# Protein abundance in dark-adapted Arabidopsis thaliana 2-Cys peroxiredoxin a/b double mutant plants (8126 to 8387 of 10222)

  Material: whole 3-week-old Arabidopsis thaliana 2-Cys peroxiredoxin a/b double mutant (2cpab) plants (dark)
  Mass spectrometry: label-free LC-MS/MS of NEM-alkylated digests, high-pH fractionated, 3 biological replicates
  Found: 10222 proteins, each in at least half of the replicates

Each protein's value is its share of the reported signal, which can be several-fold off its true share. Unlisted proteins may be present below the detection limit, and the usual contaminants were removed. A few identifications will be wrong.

T-complex protein 11 (At1g22930) [B3H5L7]: 4.4 ppm; Early nodulin-like protein 15 (ENODL15) [Q9SZ51]: 4.4 ppm; TBP-ASSOCIATED FACTOR 6B (TAF6B) [A0A1P8AT29]: 4.4 ppm; Phosphatidate cytidylyltransferase 4, chloroplastic (CDS4) [Q94A03]: 4.4 ppm; Histone-lysine N-methyltransferase, H3 lysine-79 specific-like protein (At1g53250) [F4HPT1]: 4.4 ppm; Transducin family protein / WD-40 repeat family protein (At2g46560) [A0A1P8AY28]: 4.4 ppm; Homoarginine-6-hydroxylase 2-ODD-C23.2 (2ODDC23.2) [Q8H113]: 4.4 ppm; 3-phosphoinositide-dependent protein kinase 1 (PDPK1) [Q9XF67]: 4.4 ppm; Auxin response factor (ARF2) [F4K536]: 4.3 ppm; VIN3-like protein 2 (VIL2) [Q9SUM4]: 4.3 ppm; Replication protein A 70 kDa DNA-binding subunit D (RPA1D) [Q9FME0]: 4.3 ppm; RING/FYVE/PHD-type zinc finger family protein (At3g52100) [A0A178V841]: 4.3 ppm; 3-ketoacyl-CoA synthase 12 (KCS12) [Q9SIB2]: 4.3 ppm; Small nuclear ribonucleoprotein E (AT4G30330) [Q8LAK5]: 4.3 ppm; HAUS augmin-like complex subunit (AUG3) [A0A1P8BBQ1]: 4.3 ppm; Pentatricopeptide repeat-containing protein At3g09650, chloroplastic (HCF152) [Q9SF38]: 4.3 ppm; Protein kinase superfamily protein (AT1G73460) [F4HQ88]: 4.3 ppm; TraB family protein (MSG15.11) [F4KER9]: 4.3 ppm; Immunoglobulin (LOT) [A0A1P8ASX9]: 4.3 ppm; Protein FLC EXPRESSOR (At2g30120) [A0A1P8B1P6]: 4.3 ppm; 3'-5'-exoribonuclease family protein (RRP41L) [A0A1P8B3Z7]: 4.3 ppm.
Probable LRR receptor-like serine/threonine-protein kinase At2g16250 (At2g16250) [C0LGK4]: 4.3 ppm; Transmembrane protein (MNF13.19) [Q84K38]: 4.3 ppm; Integral membrane TerC family protein (PDE149) [A0A1P8BDK4]: 4.3 ppm; Transducin/WD40 repeat-like superfamily protein (AT3G53390) [F4JAE0]: 4.3 ppm; AtbZIP transcription factor (AtbZIP52) [Q8VWG0]: 4.3 ppm; At4g01410 (At4g01410) [Q9M132]: 4.3 ppm; Calmodulin-binding transcription activator 5 (CAMTA5) [O23463]: 4.3 ppm; Plant cysteine oxidase 4 (PCO4) [Q9SJI9]: 4.3 ppm; Cytochrome P450, family 81, subfamily D, polypeptide 5 (C7A10.40) [O23156]: 4.3 ppm; TLR4 regulator/MIR-interacting MSAP protein (At1g42480) [F4I9G7]: 4.3 ppm; Homeobox-leucine zipper protein ATHB-13 (ATHB-13) [Q8LC03]: 4.3 ppm; Gamma-glutamyl peptidase 3 (GGP3) [Q9M0A5]: 4.3 ppm; Exostosin family protein (At2g29040) [A0A2H1ZE33]: 4.3 ppm; Mediator of RNA polymerase II transcription subunit 6 (MED6) [F4IXJ7]: 4.3 ppm; Probable complex I intermediate-associated protein 30 (At1g17350) [Q9LQI7]: 4.3 ppm; Casein kinase II subunit alpha-3 (CKA3) [O64817]: 4.3 ppm; Xyloglucan endotransglucosylase/hydrolase (XTH9) [F4JI68]: 4.3 ppm; C2 and GRAM domain-containing protein At1g03370 (At1g03370) [Q9ZVT9]: 4.3 ppm; BEACH-DOMAIN HOMOLOG A1 (SPI) [A0A178W7I4]: 4.3 ppm; Germin-like protein (At3g10080) [A0A1I9LSI8]: 4.3 ppm; Thiamine phosphate phosphatase-like protein (At4g29530) [Q9SU92]: 4.3 ppm.
AT5G58210 protein (MCK7.8) [Q8GWS7]: 4.3 ppm; Basic helix-loop-helix (BHLH) DNA-binding superfamily protein (BIM1) [A0A1P8BBN4]: 4.3 ppm; Dicer-like 3 (DCL3) [A0A1I9LMD2]: 4.3 ppm; Methyl-CpG-binding domain-containing protein 6 (MBD6) [Q9LTJ1]: 4.3 ppm; KIN17-like protein (KIN17) [Q9ZVU5]: 4.3 ppm; Probable acyl-activating enzyme 9 (AEE9) [Q9LPK6]: 4.3 ppm; Polyribonucleotide nucleotidyltransferase 2, mitochondrial (PNP2) [Q9S7G6]: 4.3 ppm; Uncharacterized GPI-anchored protein At5g19250 (At5g19250) [P59833]: 4.3 ppm; Protein ANTHESIS POMOTING FACTOR 1 (APRF1) [Q9LYK6]: 4.3 ppm; Ribosome biogenesis protein WDR12 homolog (WDR12) [Q9LF27]: 4.3 ppm; Anthranilate N-hydroxycinnamoyl/benzoyltransferase, putative (At1g28680) [Q8LF28]: 4.3 ppm; Phosphatidylinositol/phosphatidylcholine transfer protein SFH1 (SFH1) [F4JLE5]: 4.3 ppm; Casein kinase 1-like protein 13 (CKL13) [Q5XF24]: 4.3 ppm; SET-domain containing protein lysine methyltransferase family protein (SUVR2) [A0A1P8BEV8]: 4.3 ppm; Mitochondrial import inner membrane translocase subunit TIM14-3 (TIM14-3) [Q9LYY2]: 4.3 ppm; Alpha/beta-Hydrolases superfamily protein (MHK10.17) [F4IN30]: 4.3 ppm; Transcription initiation factor TFIID subunit 5 (TAF5) [Q6S7B0]: 4.3 ppm; Expressed protein (At2g19390) [O64572]: 4.3 ppm; Abscisic acid receptor PYL4 (PYL4) [O80920]: 4.2 ppm; Abscisic acid responsive element-binding factor 1 (ABF1) [F4I3C9]: 4.2 ppm; Putative RING zinc finger protein (T1B9.13) [Q9SFV0]: 4.2 ppm.
65-kDa microtubule-associated protein 7 (MAP65-7) [Q8L836]: 4.2 ppm; Pentatricopeptide repeat-containing protein At3g21470 (PCMP-E29) [Q9LVF9]: 4.2 ppm; Pentatricopeptide repeat-containing protein At5g12100, mitochondrial (At5g12100) [Q9FMQ1]: 4.2 ppm; DNA N(6)-methyladenine demethylase ALKBH1A (ALKBH1A) [Q9SA98]: 4.2 ppm; Homeodomain-like superfamily protein (At4g03250) [F4JI72]: 4.2 ppm; UDP-glycosyltransferase 78D4 (UGT78D4) [Q9LFJ9]: 4.2 ppm; Indoleacetaldoxime dehydratase (CYP71A13) [O49342]: 4.2 ppm; Beta-galactosidase 13 (BGAL13) [Q9SCU9]: 4.2 ppm; Ribosomal protein S5/Elongation factor G/III/V family protein (AT3G22980) [F4J2T9]: 4.2 ppm; Polynucleotide 5'-hydroxyl-kinase NOL9 (At5g11010) [Q8VYP6]: 4.2 ppm; Polynucleotidyl transferase, ribonuclease H-like superfamily protein (At3g01410) [F4JEB4]: 4.2 ppm; Evolutionarily conserved C-terminal region 6 (ECT6) [A8MPR6]: 4.2 ppm; Thioesterase/thiol ester dehydrase-isomerase superfamily protein (At5g48370) [A8MR85]: 4.2 ppm; Glutathione S-transferase U24 (GSTU24) [Q9SHH6]: 4.2 ppm; F13K23.8 protein (At1g12830) [Q9LPW6]: 4.2 ppm; Tetratricopeptide repeat (TPR)-like superfamily protein (At5g03560) [F4KGN4]: 4.2 ppm; GTP diphosphokinase (RSH1) [A0A1P8B8U7]: 4.2 ppm; Eukaryotic initiation factor 4A-3 (TIF4A-3) [Q9CAI7]: 4.2 ppm; Small and basic intrinsic protein 21 (SIP2) [F4J0V0]: 4.2 ppm; Berberine bridge enzyme-like 7 (FOX5) [Q9FZC8]: 4.2 ppm; Transcription factor TCP13 (TCP13) [Q9S7W5]: 4.2 ppm.
Protein WEAK CHLOROPLAST MOVEMENT UNDER BLUE LIGHT-like 1 (WEL1) [Q9SZB6]: 4.2 ppm; At1g64490 (At1g64490) [Q9SGW6]: 4.2 ppm; Oxidoreductase, zinc-binding dehydrogenase family protein (At3g28670) [A0A1I9LSL4]: 4.2 ppm; CDPK-related kinase 5 (CRK5) [Q9SCS2]: 4.2 ppm; Probable serine/threonine-protein kinase PBL17 (PBL17) [Q8H1E3]: 4.2 ppm; Actin-related protein 2/3 complex subunit 3 (ARPC3) [Q1ECJ7]: 4.2 ppm; Protein ALTERED SEED GERMINATION 2 (ASG2) [Q94BQ3]: 4.2 ppm; High mobility group B protein 4 (HMGB4) [Q42344]: 4.2 ppm; At5g43050 (NPQ6) [Q9FMH9]: 4.2 ppm; Helicase and polymerase-containing protein TEBICHI (TEB) [Q588V7]: 4.2 ppm; ubiquitinyl hydrolase 1 (UBP26) [A0A1I9LLU6]: 4.2 ppm; Alpha-mannosidase I MNS5 (MNS5) [Q9SXC9]: 4.2 ppm; Sterol 3-beta-glucosyltransferase UGT80B1 (UGT80B1) [Q9XIG1]: 4.2 ppm; TNF receptor-associated factor homolog 1a (TRAF1A) [Q8RY18]: 4.2 ppm; RHOMBOID-like protein 9, chloroplastic (RBL9) [Q9FFX0]: 4.2 ppm; Transcription initiation factor TFIID subunit 8 (TAF8) [Q9SYZ9]: 4.2 ppm; Probable acyl-activating enzyme 18, peroxisomal (AAE18) [Q84P17]: 4.2 ppm; Emb|CAB53482.1 (CC2) [Q9FMN3]: 4.2 ppm; SIN-like family protein (AT5G49530) [Q9FGZ3]: 4.1 ppm; FAD synthase (At5g08340) [F4KB09]: 4.1 ppm; Enolase (DUF1399) (At1g56230) [A0A1P8AMT7]: 4.1 ppm.
Alpha/beta-Hydrolases superfamily protein (At5g49950) [Q9LTX5]: 4.1 ppm; Gb|AAD46013.1 (MWD22.9) [Q9LU59]: 4.1 ppm; AGC (cAMP-dependent, cGMP-dependent and protein kinase C) kinase family protein (AT3G23310) [Q9LW66]: 4.1 ppm; Chloride channel protein CLC-a (CLC-A) [P92941]: 4.1 ppm; AT3g20100/MAL21_14 (CYP705A19) [Q9LJY8]: 4.1 ppm; Protein REDUCED CHLOROPLAST COVERAGE 3 (REC3) [F4HZK4]: 4.1 ppm; At1g17940 (At1g17940) [Q9LMT6]: 4.1 ppm; WRKY DNA-binding protein 58 (WRKY58) [A0A1I9LLS8]: 4.1 ppm; Probable ethanolamine kinase (EMB1187) [O81024]: 4.1 ppm; Alpha/beta-Hydrolases superfamily protein (MXA21.9) [F4KA49]: 4.1 ppm; ATP-dependent DNA helicase (RECQSIM) [A0A1P8BBY0]: 4.1 ppm; Pectin lyase-like superfamily protein (At1g19170) [F4IE17]: 4.1 ppm; Putative methylesterase 12, chloroplastic (MES12) [Q940H7]: 4.1 ppm; Nitroreductase family protein (At1g02020) [O23673]: 4.1 ppm; Serine/threonine protein phosphatase 2A 57 kDa regulatory subunit B' theta isoform (B'THETA) [Q8LF36]: 4.1 ppm; Inositol-3-phosphate synthase isozyme 2 (IPS2) [Q38862]: 4.1 ppm; DExH-box ATP-dependent RNA helicase DExH8 (At2g47680) [O22243]: 4.1 ppm; F19K23.17 protein (At1g62250) [O04589]: 4.1 ppm; Plasmodesmata-located protein 5 (PDLP5) [Q8GUJ2]: 4.1 ppm; Vacuolar iron transporter (VIT) family protein (MEB1) [A0A1P8B7C6]: 4.1 ppm; G-box-binding factor 4 (GBF4) [P42777]: 4.1 ppm.
At1g34200/F23M19.12 (At1g34200) [Q9ASQ9]: 4.1 ppm; Extra-large G-like protein, putative (DUF3133) (F15G16.60) [Q9M371]: 4.1 ppm; At5g64850 (MXK3.7) [Q0WN19]: 4.1 ppm; Disease resistance protein (TIR-NBS-LRR class) family (F26O13.200) [Q9SCZ3]: 4.1 ppm; Probable protein arginine N-methyltransferase 1.2 (PRMT12) [O82210]: 4.1 ppm; Inositol transporter 4 (INT4) [O23492]: 4.1 ppm; Bidirectional sugar transporter SWEET12 (SWEET12) [O82587]: 4.1 ppm; Transmembrane protein (At3g25805) [Q94K74]: 4.1 ppm; ATP-dependent helicase family protein (MOM1) [A0A1P8ASM1]: 4.1 ppm; GPI-anchored adhesin-like protein (At3g14172) [A0A1I9LS39]: 4.1 ppm; Mitogen-activated protein kinase 10 (MPK10) [Q9M1Z5]: 4.1 ppm; Aminotransferase-like, plant mobile domain family protein (AT1G50830) [Q9C6J6]: 4.1 ppm; CASP-like protein 4B1 (At2g38480) [Q8LE26]: 4.1 ppm; Pumilio homolog 1 (APUM1) [Q9ZW07]: 4.1 ppm; COP9 signalosome complex subunit 5b (CSN5B) [Q9FVU9]: 4 ppm; 2-oxoglutarate (2OG) and Fe(II)-dependent oxygenase superfamily protein (At4g25300) [Q9SB33]: 4 ppm; At4g14145 (At4g14145) [A0JPW4]: 4 ppm; T19F6.7 protein (T19F6.7) [O22978]: 4 ppm; ARM repeat superfamily protein (At5g15680) [F4KB73]: 4 ppm; Chaperone protein dnaJ 16 (ATJ16) [Q8VXV4]: 4 ppm; Polyketide cyclase / dehydrase and lipid transport protein (At4g01650) [Q84VW2]: 4 ppm.
Probable disease resistance protein At1g15890 (At1g15890) [Q9LMP6]: 4 ppm; Vacuolar fusion protein CCZ1 homolog A (CCZ1A) [F4I2S4]: 4 ppm; At2g43540 (At2g43540) [O22868]: 4 ppm; Cytochrome P450, family 96, subfamily A, polypeptide 5 (CYP96A5) [Q9SJ08]: 4 ppm; Alcohol dehydrogenase-like protein (At3g26760) [Q9LW35]: 4 ppm; Aberrant root formation protein (ALF4) [A0A1P8BFN5]: 4 ppm; RING-type E3 ubiquitin transferase (At1g72175) [A0A1P8AWL5]: 4 ppm; Transcription factor TCP5 (TCP5) [Q9FME3]: 4 ppm; Protein CCA1 (CCA1) [P92973]: 4 ppm; AT3G60410 protein (At3g60410) [Q9C5E4]: 4 ppm; RmlC-like cupins superfamily protein (PRN2) [A0A1P8AYK1]: 4 ppm; Vacuolar fusion protein CCZ1 homolog B (CCZ1B) [C0Z274]: 4 ppm; Alpha/beta-Hydrolases superfamily protein (At5g25770) [A8MQE3]: 4 ppm; Homeobox-DDT domain protein RLT2 (RLT2) [Q9FFH1]: 4 ppm; Pectinesterase inhibitor 12 (PMEI12) [Q9FJR5]: 4 ppm; Cytochrome b561 and DOMON domain-containing protein At3g07570 (At3g07570) [Q0WRW8]: 4 ppm; Glycosylinositol phosphorylceramide mannosyl transferase 1 (GMT1) [Q9LY62]: 4 ppm; Glucose-6-phosphate/phosphate translocator 1, chloroplastic (GPT1) [Q9M5A9]: 4 ppm; tRNA (guanine(26)-N(2))-dimethyltransferase (F18O21_290) [Q9LYL0]: 4 ppm; Uncharacterized protein At5g62860/MQB2_160 (At5g62860/MQB2_160) [Q9FM08]: 4 ppm; RNA polymerase II subunit A C-terminal domain phosphatase SSU72 (SSU72) [A0A1P8AMK1]: 4 ppm.
Isopentenyl phosphate kinase (IPK) [Q8H1F7]: 4 ppm; Alpha/beta-Hydrolases superfamily protein (F11F8_28) [Q9SF34]: 4 ppm; DNAse I-like superfamily protein (CCR4C) [A0A1I9LNC7]: 4 ppm; Mitochondrial inner membrane protease subunit 2 (MZB10.1) [Q9S724]: 4 ppm; At1g42440/F7F22_7 (At1g42440) [Q9ASU6]: 4 ppm; CTP synthase (At1g30820) [F4I6G9]: 4 ppm; Zinc finger CCCH domain-containing protein 56 (At5g12850) [Q9LXV4]: 4 ppm; C-jun-amino-terminal kinase-interacting protein (At1g36990) [Q9LP92]: 4 ppm; Protein QUIRKY (QKY) [B8XCH5]: 4 ppm; Bifunctional nitrilase/nitrile hydratase NIT4 (NIT4) [P46011]: 3.9 ppm; Cytochrome P450 71B23 (CYP71B23) [Q9LTM0]: 3.9 ppm; Mitochondrial substrate carrier family protein (At3g21390) [A0A1I9LRT1]: 3.9 ppm; Enhancer of polycomb-like protein (YUP8H12R.36) [Q8GYQ9]: 3.9 ppm; Sequence-specific DNA binding transcription factor (At3g58630) [Q8GXR6]: 3.9 ppm; Probable disease resistance protein RF45 (RF45) [F4IBE4]: 3.9 ppm; OSBP(Oxysterol binding protein)-related protein 1C (ORP1C) [F4JFW6]: 3.9 ppm; Intracellular protein transporter (At4g27610) [Q84JD6]: 3.9 ppm; Putative L-type lectin-domain containing receptor kinase I.4 (LECRK14) [Q9M3D7]: 3.9 ppm; Beta-glucosidase 16 (BGLU16) [Q9M1D0]: 3.9 ppm; Cyclin-dependent kinase inhibitor 4 (KRP4) [Q8GYJ3]: 3.9 ppm; Kinesin-like protein (ARK2) [F4HU83]: 3.9 ppm.
Pre-mRNA-splicing factor ATP-dependent RNA helicase DEAH1 (ESP3) [Q8VY00]: 3.9 ppm; At2g39210/T16B24.15 (PIC30) [O80960]: 3.9 ppm; Chloride conductance regulatory protein ICln (At5g62290) [Q9LVA7]: 3.9 ppm; Protein ABIL1 (ABIL1) [Q8S8M5]: 3.9 ppm; Triacylglycerol lipase-like protein (AT1G04985) [Q84JL8]: 3.9 ppm; Transducin family protein / WD-40 repeat family protein (TMS) [F4K0R0]: 3.9 ppm; Pectin acetylesterase 10 (PAE10) [Q66GM8]: 3.9 ppm; Leucine carboxyl methyltransferase 1 homolog (SBI1) [F4HVW3]: 3.9 ppm; Folate receptor family protein (At5g27830) [F4K5P7]: 3.9 ppm; rRNA (cytosine-C(5))-methyltransferase NOP2C (NOP2C) [Q84MA1]: 3.9 ppm; PPR containing-like protein (At1g04590) [F4I5Q5]: 3.9 ppm; MEI2-like protein 1 (ML1) [A0A1P8BBU0]: 3.9 ppm; Protein FORGETTER 1 (FGT1) [F4IF36]: 3.9 ppm; At3g04090 (At2g30960) [O80861]: 3.9 ppm; Enoyl-CoA delta isomerase 1, peroxisomal (ECI1) [O04469]: 3.9 ppm; Arabinanase/levansucrase/invertase (At1g26761) [Q93ZE3]: 3.9 ppm; Outer envelope protein 64, mitochondrial (OM64) [F4KCL7]: 3.9 ppm; Subtilase family protein (MFC16.21) [A0A1P8BHH8]: 3.9 ppm; Nuclear pore complex protein NUP160 (NUP160) [Q9C811]: 3.9 ppm; Cytochrome P450 71B20 (CYP71B20) [Q9LTM3]: 3.9 ppm; Probable transcriptional regulator SLK1 (SLK1) [Q0WVM7]: 3.9 ppm.
DNA helicase (XPB2) [A0A1P8BCS7]: 3.9 ppm; Protein FAR1-RELATED SEQUENCE 11 (FRS11) [Q9SY66]: 3.9 ppm; RNA-binding (RRM/RBD/RNP motifs) family protein (AT3G01210) [Q9MAD0]: 3.9 ppm; MLO-like protein 1 (MLO1) [O49621]: 3.9 ppm; Mitogen-activated protein kinase kinase kinase 6 (MAPKKK6) [A0A1I9LPC2]: 3.9 ppm; Probable pectinesterase/pectinesterase inhibitor 64 (PME64) [Q8L7Q7]: 3.9 ppm; Cysteine proteinase (At2g27420) [Q9ZQH7]: 3.9 ppm; Dirigent protein 5 (DIR5) [Q9SH66]: 3.9 ppm; MAR-binding filament-like protein (At2g14910) [F4IHF0]: 3.9 ppm; Myosin-like protein XIF (XIF) [A0A1P8AXI9]: 3.8 ppm; AT1G73930 protein (At1g73930) [Q9C9B4]: 3.8 ppm; Protein EMSY-LIKE 4 (EML4) [Q08A72]: 3.8 ppm; Paired amphipathic helix protein Sin3-like 4 (SNL4) [O04539]: 3.8 ppm; Adrenodoxin-like protein 1, mitochondrial (MFDX1) [Q9M0V0]: 3.8 ppm; Cell division control protein 48 homolog E (CDC48E) [Q9LZF6]: 3.8 ppm; MLP-like protein 328 (MLP328) [Q9ZVF3]: 3.8 ppm; Chlorophyll a-b binding protein 2.2, chloroplastic (LHCB2.2) [Q9S7J7]: 3.8 ppm; F-box/kelch-repeat protein At3g44120 (At3g44120) [Q9LXQ1]: 3.8 ppm; At4g02800 (MADA1) [Q9SY05]: 3.8 ppm; PHAF1 protein At3g51130 (At3g51130) [Q9SD33]: 3.8 ppm; S-adenosyl-L-methionine-dependent methyltransferases superfamily protein (At5g04610) [F4JWB9]: 3.8 ppm.
Putative F-box/LRR-repeat protein At3g44080 (At3g44080) [Q9LXQ4]: 3.8 ppm; Proline-rich receptor-like protein kinase PERK14 (PERK14) [O65530]: 3.8 ppm; Protein REVEILLE 8 (RVE8) [Q8RWU3]: 3.8 ppm; Multiple C2 domain and transmembrane region protein 11 (MCTP11) [O49435]: 3.8 ppm; Protein TUNICAMYCIN INDUCED 1 (TIN1) [Q84JN2]: 3.8 ppm; At4g25660 (At4g25660) [Q9SZZ4]: 3.8 ppm; Homeobox-leucine zipper protein HDG11 (HDG11) [Q9FX31]: 3.8 ppm; Import inner membrane translocase subunit (At2g40800) [Q9SHB0]: 3.8 ppm; Condensin complex subunit 2 (CAPH) [Q564K3]: 3.8 ppm; SPX domain-containing protein 4 (SPX4) [A0A1P8B9Y0]: 3.8 ppm; Zinc finger C3H1 domain protein (At2g39580) [A0A1P8B0L2]: 3.8 ppm; F2K11.24 (At1g63380) [Q9SH24]: 3.8 ppm; Villin-like 1 (VLN1) [A0A1P8AZB7]: 3.8 ppm; F5O8.30 protein (At1g23750) [Q9ZUC0]: 3.8 ppm; OSBP(Oxysterol binding protein)-related protein 2B (ORP2B) [A0A1P8B361]: 3.8 ppm; HIT-type Zinc finger family protein (At4g28820) [A0A1P8B7B3]: 3.8 ppm; Probable protein S-acyltransferase 22 (PAT22) [Q9C533]: 3.8 ppm; Probable WRKY transcription factor 3 (WRKY3) [Q9ZQ70]: 3.8 ppm; Calcium load-activated calcium channel (T21B14.22) [Q9LHL8]: 3.8 ppm; At2g05250/F5G3.15 (At2g05230) [Q9S7L6]: 3.8 ppm; Probable pectate lyase 20 (At5g48900) [Q93WF1]: 3.8 ppm.
TRAF-like superfamily protein (At3g44805) [F4J4A2]: 3.8 ppm; SIGNAL PEPTIDE PEPTIDASE-LIKE 3 (SPPL3) [A0A1P8B2Y1]: 3.8 ppm; Uncharacterized protein At1g27050 (At1g27050) [P0CJ66]: 3.8 ppm; Putative F-box/LRR-repeat protein At3g42770 (At3g42770) [Q9M190]: 3.8 ppm; T14P8.17 (At4g02360) [O81297]: 3.8 ppm; CDP-diacylglycerol--glycerol-3-phosphate 3-phosphatidyltransferase 2 (PGPS2) [Q9M2W3]: 3.8 ppm; Serine/threonine-protein kinase Nek5 (NEK5) [Q0WPH8]: 3.8 ppm; Disease resistance protein (TIR-NBS-LRR class) family (MLF18.50) [A0A1P8BBG0]: 3.8 ppm; Heat stress transcription factor B-2b (HSFB2B) [Q9T0D3]: 3.8 ppm; Phosphopantothenoylcysteine decarboxylase (HAL3A) [Q9SWE5]: 3.8 ppm.